## Rattus norvegicus Ptpn5, Tyrosine-protein phosphatase non-receptor type 5 [P35234]

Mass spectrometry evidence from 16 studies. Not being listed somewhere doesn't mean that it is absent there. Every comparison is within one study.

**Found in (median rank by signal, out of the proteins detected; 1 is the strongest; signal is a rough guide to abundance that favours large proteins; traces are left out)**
- brain  rank 1500 of 2800 (3 studies, 1200 to 2900)
- nucleus accumbens  rank 2300 of 5900 (2 studies, 1300 to 3400)
- lateral septum  rank 1900 of 3800 (1 study)
- medial prefrontal cortex  rank 2200 of 4500 (1 study)
- hippocampus  rank 3200 of 8000 (3 studies, 1900 to 3500)
- frontal cortex  rank 2700 of 4800 (1 study)
- trigeminal ganglion  rank 2900 of 4800 (1 study)
- medial amygdala  rank 2900 of 4500 (1 study)
- spinal cord  rank 3900 of 6600 (3 studies, 3300 to 4600)

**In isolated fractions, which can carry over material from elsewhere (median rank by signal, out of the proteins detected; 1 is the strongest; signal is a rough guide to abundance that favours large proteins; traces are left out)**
- striatum, membranes  rank 590 of 2400 (1 study)

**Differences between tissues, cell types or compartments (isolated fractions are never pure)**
- liver vs brain — Rattus norvegicus — quantified only in brain (n=8, technical repeats)